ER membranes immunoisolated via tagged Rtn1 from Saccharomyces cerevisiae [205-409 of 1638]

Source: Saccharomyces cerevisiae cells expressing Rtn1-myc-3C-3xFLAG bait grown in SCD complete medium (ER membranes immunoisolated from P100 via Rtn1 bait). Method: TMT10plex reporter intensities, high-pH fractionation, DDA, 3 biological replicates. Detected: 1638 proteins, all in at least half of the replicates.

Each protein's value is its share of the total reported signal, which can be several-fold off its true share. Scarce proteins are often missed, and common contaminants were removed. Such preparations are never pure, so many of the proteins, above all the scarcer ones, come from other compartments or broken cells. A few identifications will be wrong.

| symbol | protein id | protein name | amount (%) | usual location |
| --- | --- | --- | --- | --- |
| POR1 | P04840 | Non-selective voltage-gated ion channel 1 | 0.11 | mitochondrion |
| EXP1 | Q07541 | ER export of PMA1 protein 1 | 0.1 | endoplasmic reticulum and cytoplasmic vesicle |
| ECM33 | P38248 | Cell wall protein ECM33 | 0.1 | cell membrane and secreted |
| PEP4 | P07267 | Saccharopepsin | 0.1 | vacuole |
| UBC7 | Q02159 | Ubiquitin-conjugating enzyme E2 7 | 0.1 | endoplasmic reticulum |
| DRS2 | P39524 | Phospholipid-transporting ATPase DRS2 | 0.1 | Golgi and endosome membrane |
| EMP24 | P32803 | Endosomal protein P24B | 0.1 | endoplasmic reticulum and Golgi |
| PIS1 | P06197 | CDP-diacylglycerol--inositol 3-phosphatidyltransferase | 0.1 | microsome membrane and endoplasmic reticulum |
| GRX2 | P17695 | Glutaredoxin-2 | 0.1 | cytoplasm and mitochondrion |
| SAM3 | Q08986 | S-adenosylmethionine permease SAM3 | 0.1 | membrane and endoplasmic reticulum |
| VTC2 | P43585 | Vacuolar transporter chaperone complex subunit 2 | 0.1 | vacuole and cytoplasm |
| FKS1 | P38631 | 1,3-beta-glucan synthase component FKS1 | 0.1 | mitochondrion and cell membrane |
| DRS1 | P32892 | ATP-dependent RNA helicase DRS1 | 0.1 | nucleus and nucleolus |
| BNI1 | P41832 | Protein BNI1 | 0.1 | cell membrane and cell projection |
| ELO3 | P40319 | Fatty acid elongase 3 | 0.1 | endoplasmic reticulum |
| RAS1 | P01119 | Ras-like protein 1 | 0.099 | cell membrane |
| PBN1 | P25580 | Protein PBN1 | 0.099 | endoplasmic reticulum |
| SPA2 | P23201 | Protein SPA2 | 0.099 | cell tip |
| NHP2 | P32495 | H/ACA ribonucleoprotein complex subunit NHP2 | 0.099 | nucleus and nucleolus |
| YMR209C | Q03648 | Uncharacterized protein YMR209C | 0.098 | membrane |
| YOS9 | Q99220 | Protein OS-9 homolog | 0.097 | endoplasmic reticulum |
| YBR126W-A | Q8TGU7 | Uncharacterized protein YBR126W-A | 0.097 | endoplasmic reticulum and membrane |
| SWH1 | P35845 | Oxysterol-binding protein homolog 1 | 0.097 | Golgi and nucleus |
| OSH3 | P38713 | Oxysterol-binding protein homolog 3 | 0.097 | cytoplasm and endoplasmic reticulum |
| NOP16 | P40007 | Nucleolar protein 16 | 0.096 | nucleus and nucleolus |
| AIM21 | P40563 | Altered inheritance of mitochondria protein 21 | 0.096 | cytoplasm and cytoskeleton |
| MMM1 | P41800 | Maintenance of mitochondrial morphology protein 1 | 0.095 | endoplasmic reticulum |
| KRE2 | P27809 | Glycolipid 2-alpha-mannosyltransferase | 0.095 | Golgi |
| YOR1 | P53049 | Oligomycin resistance ATP-dependent permease YOR1 | 0.094 | cell membrane |
| NDC1 | P32500 | Nucleoporin NDC1 | 0.094 | nucleus and nuclear pore complex |
| USE1 | P53146 | Protein transport protein USE1 | 0.094 | endoplasmic reticulum |
| EIS1 | Q05050 | Eisosome protein 1 | 0.093 | cytoplasmic granule and cell membrane |
| YBR096W | P38256 | Probable thioesterase YBR096W | 0.093 |  |
| GET1 | P53192 | Golgi to ER traffic protein 1 | 0.093 | endoplasmic reticulum and Golgi |
| MNN1 | P39106 | Alpha-1,3-mannosyltransferase MNN1 | 0.093 | Golgi |
| PGA2 | P53903 | Processing of GAS1 and ALP protein 2 | 0.092 | endoplasmic reticulum and nucleus |
| LAM6 | Q08001 | Membrane-anchored lipid-binding protein LAM6 | 0.092 | endoplasmic reticulum |
| HAS1 | Q03532 | ATP-dependent RNA helicase HAS1 | 0.092 | nucleus and nucleolus |
| VPS64 | Q03944 | Vacuolar protein sorting-associated protein 64 | 0.092 | endoplasmic reticulum |
| YCP4 | P25349 | Flavoprotein-like protein YCP4 | 0.092 | cytoplasm and membrane raft |
| CDC39 | P25655 | General negative regulator of transcription subunit 1 | 0.092 | cytoplasm and nucleus |
| URB1 | P34241 | Nucleolar pre-ribosomal-associated protein 1 | 0.092 | nucleus and nucleolus |
| EMC5 | P40540 | ER membrane protein complex subunit 5 | 0.091 | endoplasmic reticulum |
| NDE1 | P40215 | External NADH-ubiquinone oxidoreductase 1, mitochondrial | 0.091 | mitochondrion |
| EMC10 | Q12025 | Endoplasmic reticulum membrane protein complex subunit 10 | 0.091 | endoplasmic reticulum |
| PUF6 | Q04373 | Pumilio homology domain family member 6 | 0.091 | bud tip and nucleus |
| MNN9 | P39107 | Mannan polymerase complexes subunit MNN9 | 0.091 | endoplasmic reticulum and Golgi |
| YNL320W | P42840 | Uncharacterized membrane protein YNL320W | 0.09 | mitochondrion |
| MST28 | P39552 | Multicopy suppressor of SEC21 protein 28 | 0.09 | endoplasmic reticulum and Golgi |
| VTC4 | P47075 | Vacuolar transporter chaperone complex subunit 4 | 0.089 | vacuole and cytoplasm |
| PAN1 | P32521 | Actin cytoskeleton-regulatory complex protein PAN1 | 0.089 | cell membrane and endosome membrane |
| TSC10 | P38342 | 3-ketodihydrosphingosine reductase TSC10 | 0.088 | endoplasmic reticulum |
| PIL1 | P53252 | Sphingolipid long chain base-responsive protein PIL1 | 0.087 | lipid droplet |
| ERV41 | Q04651 | ER-derived vesicles protein ERV41 | 0.087 | endoplasmic reticulum and Golgi |
| LAC1 | P28496 | Ceramide synthase LAC1 | 0.087 | endoplasmic reticulum |
| NOP13 | P53883 | Nucleolar protein 13 | 0.087 | nucleus and nucleolus |
| OSW7 | P43611 | Outer spore wall protein 7 | 0.087 |  |
| MTC4 | P38335 | Maintenance of telomere capping protein 4 | 0.087 | membrane and cytoplasm |
| MDM38 | Q08179 | Mitochondrial distribution and morphology protein 38 | 0.086 | mitochondrion |
| MYO2 | P19524 | Myosin-2 | 0.086 | bud neck and bud tip |
| CUE1 | P38428 | Coupling of ubiquitin conjugation to ER degradation protein 1 | 0.085 | endoplasmic reticulum |
| PMR1 | P13586 | Calcium-transporting ATPase 1 | 0.085 | Golgi |
| DNF2 | Q12675 | Phospholipid-transporting ATPase DNF2 | 0.085 | cell membrane |
| ELO1 | P39540 | Fatty acid elongase 1 | 0.085 | endoplasmic reticulum |
| ERP1 | Q05359 | Protein ERP1 | 0.085 | endoplasmic reticulum |
| ERB1 | Q04660 | Ribosome biogenesis protein ERB1 | 0.083 | nucleus and nucleolus |
| DNF3 | Q12674 | Probable phospholipid-transporting ATPase DNF3 | 0.083 | Golgi and endosome membrane |
| AKL1 | P38080 | Serine/threonine-protein kinase AKL1 | 0.082 |  |
| PEX29 | Q03370 | Peroxisomal membrane protein PEX29 | 0.082 | peroxisome |
| RER2 | P35196 | Dehydrodolichyl diphosphate synthase complex subunit RER2 | 0.082 | endoplasmic reticulum |
| ADP1 | P25371 | Probable ATP-dependent permease | 0.082 | endoplasmic reticulum |
| TIM44 | Q01852 | Mitochondrial import inner membrane translocase subunit TIM44 | 0.082 | mitochondrion |
| SEC3 | P33332 | Exocyst complex component SEC3 | 0.082 |  |
| EUG1 | P32474 | Protein disulfide-isomerase EUG1 | 0.081 | endoplasmic reticulum |
| YSY6 | P38374 | Protein YSY6 | 0.081 | membrane and endoplasmic reticulum |
| DSL1 | P53847 | Protein transport protein DSL1 | 0.08 | endoplasmic reticulum |
| BPT1 | P14772 | Bile pigment transporter 1 | 0.08 | vacuole |
| RSR1 | P13856 | Ras-related protein RSR1 | 0.08 | cell membrane |
| NOP4 | P37838 | Nucleolar protein 4 | 0.08 | nucleus and nucleolus |
| UTP14 | Q04500 | U3 small nucleolar RNA-associated protein 14 | 0.08 | nucleus and nucleolus |
| ERG28 | P40030 | Ergosterol biosynthetic protein 28 | 0.08 | endoplasmic reticulum |
| INP54 | Q08227 | Phosphatidylinositol 4,5-bisphosphate 5-phosphatase INP54 | 0.079 | endoplasmic reticulum |
| ERP3 | Q12403 | Protein ERP3 | 0.079 | endoplasmic reticulum |
| PMT6 | P42934 | Dolichyl-phosphate-mannose--protein mannosyltransferase 6 | 0.079 | endoplasmic reticulum |
| SLA2 | P33338 | Protein SLA2 | 0.079 | cell membrane and cytoplasm |
| LAS21 | P40367 | GPI ethanolamine phosphate transferase 2 | 0.079 | endoplasmic reticulum |
| OST3 | P48439 | Dolichyl-diphosphooligosaccharide--protein glycosyltransferase subunit 3 | 0.079 | endoplasmic reticulum |
| CSG2 | P35206 | Mannosyl phosphorylinositol ceramide synthase regulatory protein CSG2 | 0.078 | endoplasmic reticulum |
| PCT1 | P13259 | Choline-phosphate cytidylyltransferase | 0.078 | membrane |
| SEG1 | Q04279 | Eisosome protein SEG1 | 0.078 | cell membrane |
| HEH2 | Q03281 | Inner nuclear membrane protein HEH2 | 0.077 | nucleus |
| SEC22 | P22214 | Protein transport protein SEC22 | 0.077 | membrane and endoplasmic reticulum |
| MRH1 | Q12117 | Protein MRH1 | 0.077 | cell membrane and mitochondrion |
| DIC1 | Q06143 | Mitochondrial dicarboxylate transporter | 0.076 | mitochondrion |
| EMC3 | P36039 | ER membrane protein complex subunit 3 | 0.076 | endoplasmic reticulum |
| PMT5 | P52867 | Dolichyl-phosphate-mannose--protein mannosyltransferase 5 | 0.075 | endoplasmic reticulum |
| LIP1 | Q03579 | Ceramide synthase subunit LIP1 | 0.075 | endoplasmic reticulum |
| PXR1 | P53335 | Protein PXR1 | 0.075 | nucleus and nucleolus |
| EMC4 | P53073 | ER membrane protein complex subunit 4 | 0.075 | endoplasmic reticulum |
| FAR10 | Q06001 | Factor arrest protein 10 | 0.075 | membrane |
| MNN5 | P46982 | Alpha-1,2-mannosyltransferase MNN5 | 0.074 | Golgi |
| CHS3 | P29465 | Chitin synthase 3 | 0.074 | cell membrane and bud neck |
| IRE1 | P32361 | Serine/threonine-protein kinase/endoribonuclease IRE1 | 0.073 | endoplasmic reticulum |
| ERG25 | P53045 | C-4 methylsterol oxidase ERG25 | 0.073 | endoplasmic reticulum |
| DGA1 | Q08650 | Diacylglycerol O-acyltransferase 1 | 0.073 | lipid droplet and endoplasmic reticulum |
| LYS12 | P40495 | Homoisocitrate dehydrogenase, mitochondrial | 0.073 | mitochondrion |
| CPR5 | P35176 | Peptidyl-prolyl cis-trans isomerase D | 0.072 | endoplasmic reticulum |
| SEC18 | P18759 | Vesicular-fusion protein SEC18 | 0.072 | cytoplasm |
| PTC7 | P38797 | Protein phosphatase 2C homolog 7, mitochondrial | 0.072 | mitochondrion |
| RSN1 | Q03516 | Uncharacterized protein RSN1 | 0.072 | membrane |
| RLP7 | P40693 | Ribosome biogenesis protein RLP7 | 0.072 | nucleus and nucleolus |
| EPS1 | P40557 | ER-retained PMA1-suppressing protein 1 | 0.072 | endoplasmic reticulum |
| SPC3 | Q12133 | Signal peptidase complex subunit 3 | 0.071 | endoplasmic reticulum |
| ERV29 | P53337 | ER-derived vesicles protein ERV29 | 0.071 | endoplasmic reticulum |
| KRE6 | P32486 | Beta-glucan synthesis-associated protein KRE6 | 0.071 | Golgi |
| NOG1 | Q02892 | Nucleolar GTP-binding protein 1 | 0.07 | nucleus and nucleolus |
| YPT6 | Q99260 | GTP-binding protein YPT6 | 0.07 | cell membrane |
| RPA34 | P47006 | DNA-directed RNA polymerase I subunit RPA34 | 0.07 | nucleus and nucleolus |
| KRE33 | P53914 | RNA cytidine acetyltransferase | 0.07 | nucleus and nucleolus |
| GPI17 | Q04080 | GPI transamidase component GPI17 | 0.07 | endoplasmic reticulum |
| NSA1 | P53136 | Ribosome biogenesis protein NSA1 | 0.07 | nucleus and nucleolus |
| NUP53 | Q03790 | Nucleoporin NUP53 | 0.07 | nucleus and nuclear pore complex |
| NOP10 | Q6Q547 | H/ACA ribonucleoprotein complex subunit NOP10 | 0.069 | nucleus and nucleolus |
| RRP3 | P38712 | ATP-dependent rRNA helicase RRP3 | 0.069 | nucleus |
| HMG2 | P12684 | 3-hydroxy-3-methylglutaryl-coenzyme A reductase 2 | 0.068 | endoplasmic reticulum and nucleus |
| TCP1 | P12612 | T-complex protein 1 subunit alpha | 0.068 | cytoplasm |
| YGR130C | P53278 | Uncharacterized protein YGR130C | 0.068 |  |
| ARE1 | P25628 | Sterol O-acyltransferase 1 | 0.066 | endoplasmic reticulum |
| EPT1 | P22140 | Choline/ethanolaminephosphotransferase 1 | 0.066 | Golgi |
| VAC8 | P39968 | Vacuolar protein 8 | 0.065 | vacuole |
| NIP1 | P32497 | Eukaryotic translation initiation factor 3 subunit C | 0.065 | cytoplasm |
| MGA2 | P40578 | Protein MGA2 | 0.065 | membrane |
| PMT7 | Q06644 | Probable dolichyl-phosphate-mannose--protein mannosyltransferase 7 | 0.065 | endoplasmic reticulum |
| PER33 | Q12144 | Pore and endoplasmic reticulum protein of 33 kDa | 0.065 | endoplasmic reticulum and nucleus |
| MCR1 | P36060 | NADH-cytochrome b5 reductase 2 | 0.064 | mitochondrion |
| YHM2 | Q04013 | Citrate/oxoglutarate carrier protein | 0.064 | mitochondrion |
| SNQ2 | P32568 | Protein SNQ2 | 0.064 | membrane |
| HEM15 | P16622 | Ferrochelatase, mitochondrial | 0.064 | mitochondrion |
| OLA1 | P38219 | Obg-like ATPase 1 | 0.063 | cytoplasm |
| YMR102C | Q03177 | WD repeat-containing protein YMR102C | 0.063 |  |
| COP1 | P53622 | Coatomer subunit alpha | 0.063 | cytoplasm and Golgi |
| SIL1 | Q08199 | Nucleotide exchange factor SIL1 | 0.063 | endoplasmic reticulum |
| POM34 | Q12445 | Nucleoporin POM34 | 0.063 | nucleus and nuclear pore complex |
| VAN1 | P23642 | Mannan polymerase I complex VAN1 subunit | 0.063 | endoplasmic reticulum and Golgi |
| KTR1 | P27810 | Alpha-1,2 mannosyltransferase KTR1 | 0.063 | Golgi |
| DAP2 | P18962 | Dipeptidyl aminopeptidase B | 0.062 | vacuole |
| SKT5 | P34226 | Chitin synthase regulator SKT5 | 0.062 | cell membrane |
| BEM2 | P39960 | GTPase-activating protein BEM2/IPL2 | 0.062 |  |
| POM33 | Q12164 | Pore membrane protein of 33 kDa | 0.062 | endoplasmic reticulum and nucleus |
| FAA4 | P47912 | Long-chain-fatty-acid--CoA ligase 4 | 0.061 | lipid droplet |
| SEC26 | P41810 | Coatomer subunit beta | 0.061 | cytoplasm and Golgi |
| VPS21 | P36017 | Vacuolar protein sorting-associated protein 21 | 0.061 | endosome membrane and mitochondrion |
| TSC13 | Q99190 | Very-long-chain enoyl-CoA reductase | 0.061 | endoplasmic reticulum |
| SEC39 | Q12745 | Protein transport protein SEC39 | 0.061 | endoplasmic reticulum |
| AIM9 | P40053 | Altered inheritance of mitochondria protein 9, mitochondrial | 0.061 | mitochondrion |
| STE6 | P12866 | Alpha-factor-transporting ATPase | 0.061 | membrane |
| UBP1 | P25037 | Ubiquitin carboxyl-terminal hydrolase 1 | 0.061 |  |
| SNL1 | P40548 | HSP70 co-chaperone SNL1 | 0.06 | endoplasmic reticulum and nucleus |
| CNE1 | P27825 | Calnexin homolog | 0.06 | endoplasmic reticulum |
| ENV10 | Q99382 | SRP-independent targeting protein 2 | 0.059 | endoplasmic reticulum |
| RRP1 | P35178 | Ribosomal RNA-processing protein 1 | 0.059 | nucleus and nucleolus |
| RPF1 | P38805 | Ribosome production factor 1 | 0.059 | nucleus and nucleolus |
| VPS13 | Q07878 | Intermembrane lipid transfer protein VPS13 | 0.059 | endosome membrane and mitochondrion |
| JIP5 | Q06214 | WD repeat-containing protein JIP5 | 0.059 | nucleus and nucleolus |
| YPK9 | Q12697 | Vacuolar cation-transporting ATPase YPK9 | 0.059 | vacuole |
| YIL108W | P40483 | Putative zinc metalloproteinase YIL108W | 0.059 | cytoplasm |
| BRX1 | Q08235 | Ribosome biogenesis protein BRX1 | 0.059 | nucleus and nucleolus |
| CPS1 | P27614 | Carboxypeptidase S | 0.058 | vacuole |
| RSP5 | P39940 | E3 ubiquitin-protein ligase RSP5 | 0.058 | cytoplasm and nucleus |
| PHB1 | P40961 | Prohibitin-1 | 0.058 | mitochondrion |
| SCS22 | Q6Q595 | Vesicle-associated membrane protein-associated protein SCS22 | 0.058 | membrane |
| GTT1 | P40582 | Glutathione S-transferase 1 | 0.058 | endoplasmic reticulum |
| ERG2 | P32352 | C-8 sterol isomerase ERG2 | 0.058 | endoplasmic reticulum |
| OM45 | P16547 | Mitochondrial outer membrane protein OM45 | 0.058 | mitochondrion |
| ESF1 | Q06344 | Pre-rRNA-processing protein ESF1 | 0.058 | nucleus and nucleolus |
| EMP47 | P43555 | Protein EMP47 | 0.058 | Golgi and endoplasmic reticulum |
| NOP12 | Q08208 | Nucleolar protein 12 | 0.058 | nucleus and nucleolus |
| FMP52 | P40008 | Protein FMP52, mitochondrial | 0.058 | mitochondrion |
| NOP2 | P40991 | 25S rRNA (cytosine(2870)-C(5))-methyltransferase | 0.057 | nucleus and nucleolus |
| ISC1 | P40015 | Inositol phosphosphingolipids phospholipase C | 0.057 | endoplasmic reticulum and mitochondrion |
| GMC1 | Q04399 | Putative multicopper oxidase GMC1 | 0.057 |  |
| AIM6 | Q07716 | Altered inheritance of mitochondria protein 6 | 0.057 |  |
| DFM1 | Q12743 | DER1-like family member protein 1 | 0.057 | endoplasmic reticulum |
| ALO1 | P54783 | D-arabinono-1,4-lactone oxidase | 0.056 | mitochondrion |
| LDH1 | P38139 | Lipid droplet hydrolase 1 | 0.056 | lipid droplet |
| GDA1 | P32621 | Guanosine-diphosphatase | 0.056 | Golgi |
| OST5 | Q92316 | Dolichyl-diphosphooligosaccharide--protein glycosyltransferase subunit OST5 | 0.056 | endoplasmic reticulum |
| NOC3 | Q07896 | Nucleolar complex-associated protein 3 | 0.056 | nucleus and nucleolus |
| PSD1 | P39006 | Phosphatidylserine decarboxylase proenzyme 1, mitochondrial | 0.056 | mitochondrion and lipid droplet |
| YCF1 | P39109 | Metal resistance protein YCF1 | 0.056 | vacuole |
| RPL38 | P49167 | Large ribosomal subunit protein eL38 | 0.055 | cytoplasm |
| PHO84 | P25297 | Inorganic phosphate transporter PHO84 | 0.055 | cell membrane and vacuole |
| HRD1 | Q08109 | ERAD-associated E3 ubiquitin-protein ligase HRD1 | 0.054 | endoplasmic reticulum |
| CCT4 | P39078 | T-complex protein 1 subunit delta | 0.054 | cytoplasm |
| TOM40 | P23644 | Mitochondrial import receptor subunit TOM40 | 0.054 | mitochondrion |
| NUP157 | P40064 | Nucleoporin NUP157 | 0.054 | nucleus and nuclear pore complex |
| PET10 | P36139 | Protein PET10 | 0.054 | lipid droplet and membrane |
| CIR2 | Q08822 | Probable electron transfer flavoprotein-ubiquinone oxidoreductase, mitochondrial | 0.053 | mitochondrion |
| ALG8 | P40351 | Dolichyl pyrophosphate Glc1Man9GlcNAc2 alpha-1,3-glucosyltransferase | 0.053 | endoplasmic reticulum |
| DDI1 | P40087 | DNA damage-inducible protein 1 | 0.053 | cytoplasm and cell membrane |
| NHA1 | Q99271 | Na(+)/H(+) antiporter | 0.053 | cell membrane |
| VID27 | P40157 | Vacuolar import and degradation protein 27 | 0.053 | cytoplasm |
| GPI13 | Q07830 | GPI ethanolamine phosphate transferase 3 | 0.053 | endoplasmic reticulum |
| MNN10 | P50108 | Probable alpha-1,6-mannosyltransferase MNN10 | 0.052 | endoplasmic reticulum and Golgi |
| ILV1 | P00927 | Threonine dehydratase, mitochondrial | 0.052 | mitochondrion |